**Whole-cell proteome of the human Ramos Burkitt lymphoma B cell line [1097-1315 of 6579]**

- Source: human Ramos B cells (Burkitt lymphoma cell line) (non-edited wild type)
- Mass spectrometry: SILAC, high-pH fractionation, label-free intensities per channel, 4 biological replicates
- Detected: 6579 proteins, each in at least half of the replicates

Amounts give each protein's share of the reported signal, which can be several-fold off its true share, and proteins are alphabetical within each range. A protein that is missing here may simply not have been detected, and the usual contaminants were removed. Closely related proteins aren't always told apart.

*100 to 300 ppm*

| gene | protein id |
| --- | --- |
| AARSD1 | Q9BTE6 |
| ACY3 | Q96HD9 |
| ADK | P55263 |
| AP2B1 | P63010 |
| AP3D1 | O14617 |
| ARF5 | P84085 |
| ARHGAP1 | Q07960 |
| ARPC5L | Q9BPX5 |
| ATP2A3 | Q93084 |
| ATP5F1D | P30049 |
| ATP5ME | P56385 |
| ATP6V1C1 | P21283 |
| ATXN10 | Q9UBB4 |
| BCCIP | Q9P287 |
| CAB39 | Q9Y376 |
| CARM1 | Q86X55 |
| CDK11B | P21127 |
| CDK12 | Q9NYV4 |
| CHCHD3 | Q9NX63 |
| CIRBP | Q14011 |
| CLINT1 | Q14677 |
| CNN2 | Q99439 |
| COASY | Q13057 |
| COPS5 | Q92905 |
| CORO1C | Q9ULV4 |
| COX5B | P10606 |
| CPSF1 | Q10570 |
| CPSF3 | Q9UKF6 |
| CPSF7 | Q8N684 |
| CSNK2A2 | P19784 |
| CSTF3 | Q12996 |
| CTH | P32929 |
| CTNNBL1 | Q8WYA6 |
| CUX1 | P39880 |
| CYB5B | O43169 |
| CYRIB | Q9NUQ9 |
| DAP3 | P51398 |
| DBNL | Q9UJU6 |
| DCTPP1 | Q9H773 |
| DDX23 | Q9BUQ8 |
| DHFR | P00374 |
| DHX36 | Q9H2U1 |
| DNAJC10 | Q8IXB1 |
| DNAJC13 | O75165 |
| DNPEP | Q9ULA0 |
| DNTTIP2 | Q5QJE6 |
| DYNC1I2 | Q13409 |
| EIF1AX/EIF1AY | P47813 |
| EIF2B3 | Q9NR50 |
| EIF2B4 | Q9UI10 |
| EIF2B5 | Q13144 |
| EIF3K | Q9UBQ5 |
| EIF4G3 | O43432 |
| ELP1 | O95163 |
| EMG1 | Q92979 |
| ENAH | Q8N8S7 |
| ENOPH1 | Q9UHY7 |
| EPS15 | P42566 |
| FAM114A2 | Q9NRY5 |
| FKBP11 | Q9NYL4 |
| FKBP3 | Q00688 |
| FLOT1 | O75955 |
| FLOT2 | Q14254 |
| FMNL1 | O95466 |
| GBF1 | Q92538 |
| GGH | Q92820 |
| GOLGB1 | Q14789 |
| GRSF1 | Q12849 |
| GSS | P48637 |
| GTF2F2 | P13984 |
| H2AC21 | Q8IUE6 |
| HK1 | P19367 |
| HMGA1 | P17096 |
| HMOX2 | P30519 |
| HSD17B12 | Q53GQ0 |
| HSPB1 | P04792 |
| IGF2BP3 | O00425 |
| IMPDH1 | P20839 |
| ITPA | Q9BY32 |
| KIF2C | Q99661 |
| KLC1 | Q07866 |
| LIG3 | P49916 |
| LRRC40 | Q9H9A6 |
| LSM2 | Q9Y333 |
| LSM4 | Q9Y4Z0 |
| LSM8 | O95777 |
| MAPK1 | P28482 |
| MDC1 | Q14676 |
| MLEC | Q14165 |
| MMS19 | Q96T76 |
| MS4A1 | P11836 |
| MTDH | Q86UE4 |
| MYG1 | Q9HB07 |
| MYO1C | O00159 |
| NAA25 | Q14CX7 |
| NCBP1 | Q09161 |
| NDUFA13 | Q9P0J0 |
| NDUFA9 | Q16795 |
| NDUFV1 | P49821 |
| NIP7 | Q9Y221 |
| NOL11 | Q9H8H0 |
| NRDC | O43847 |
| NSFL1C | Q9UNZ2 |
| NUCB2 | P80303 |
| NUP153 | P49790 |
| OAT | P04181 |
| OSTF1 | Q92882 |
| PACSIN1 | Q9BY11 |
| PDCD10 | Q9BUL8 |
| PDCD6 | O75340 |
| PELP1 | Q8IZL8 |
| PFDN5 | Q99471 |
| PFDN6 | O15212 |
| PGAM5 | Q96HS1 |
| PGM3 | O95394 |
| PITRM1 | Q5JRX3 |
| PLAA | Q9Y263 |
| POFUT1 | Q9H488 |
| POLR1C | O15160 |
| POLR2E | P19388 |
| PPID | Q08752 |
| PPIH | O43447 |
| PPP6R3 | Q5H9R7 |
| PREP | P48147 |
| PRMT3 | O60678 |
| PRPF31 | Q8WWY3 |
| PRPF4 | O43172 |
| PRPF6 | O94906 |
| PRPSAP2 | O60256 |
| PSMD5 | Q16401 |
| PSPH | P78330 |
| PTBP3 | O95758 |
| PTPN11 | Q06124 |
| PUS7 | Q96PZ0 |
| RAB1B | Q9H0U4 |
| RAB3GAP1 | Q15042 |
| RAB3GAP2 | Q9H2M9 |
| RAC2 | P15153 |
| RAVER1 | Q8IY67 |
| RBM12 | Q9NTZ6 |
| RBM17 | Q96I25 |
| RFC1 | P35251 |
| RFC3 | P40938 |
| RICTOR | Q6R327 |
| RIF1 | Q5UIP0 |
| RPA2 | P15927 |
| RPA3 | P35244 |
| RPL37A | P61513 |
| RPS29 | P62273 |
| RRP1B | Q14684 |
| RTCA | O00442 |
| SACM1L | Q9NTJ5 |
| SAFB | Q15424 |
| SAMM50 | Q9Y512 |
| SARS2 | Q9NP81 |
| SBDS | Q9Y3A5 |
| SCFD1 | Q8WVM8 |
| SDF2L1 | Q9HCN8 |
| SEC13 | P55735 |
| SEC23IP | Q9Y6Y8 |
| SEC63 | Q9UGP8 |
| SEL1L | Q9UBV2 |
| SEPHS1 | P49903 |
| SMARCC2 | Q8TAQ2 |
| SNRNP40 | Q96DI7 |
| SNRPE | P62304 |
| SNX1 | Q13596 |
| SNX6 | Q9UNH7 |
| SOD2 | P04179 |
| SORL1 | Q92673 |
| SRP68 | Q9UHB9 |
| SRP72 | O76094 |
| SRSF5 | Q13243 |
| SSR1 | P43307 |
| STAT3 | P40763 |
| STK10 | O94804 |
| STOML2 | Q9UJZ1 |
| STT3A | P46977 |
| SUCLG1 | P53597 |
| SUCLG2 | Q96I99 |
| SUMO1 | P63165 |
| TBL2 | Q9Y4P3 |
| TBL3 | Q12788 |
| TBRG4 | Q969Z0 |
| THOP1 | P52888 |
| TIAL1 | Q01085 |
| TIMM50 | Q3ZCQ8 |
| TM9SF3 | Q9HD45 |
| TMED2 | Q15363 |
| TMED9 | Q9BVK6 |
| TMOD3 | Q9NYL9 |
| TMSB4X | P62328 |
| TMX1 | Q9H3N1 |
| TPX2 | Q9ULW0 |
| TRMT10C | Q7L0Y3 |
| TSFM | P43897 |
| TSNAX | Q99598 |
| TUBG1/TUBG2 | P23258 |
| TXNDC12 | O95881 |
| TXNDC17 | Q9BRA2 |
| UBE2D3 | P61077 |
| UFM1 | P61960 |
| UNC45A | Q9H3U1 |
| USP10 | Q14694 |
| USP39 | Q53GS9 |
| USP9X | Q93008 |
| UTP15 | Q8TED0 |
| UTP4 | Q969X6 |
| VAT1 | Q99536 |
| VBP1 | P61758 |
| VPS4B | O75351 |
| VTA1 | Q9NP79 |
| WDHD1 | O75717 |
| WDR3 | Q9UNX4 |
| WDR36 | Q8NI36 |
| WDR43 | Q15061 |
| WDR77 | Q9BQA1 |
| XPO5 | Q9HAV4 |
| ZNF326 | Q5BKZ1 |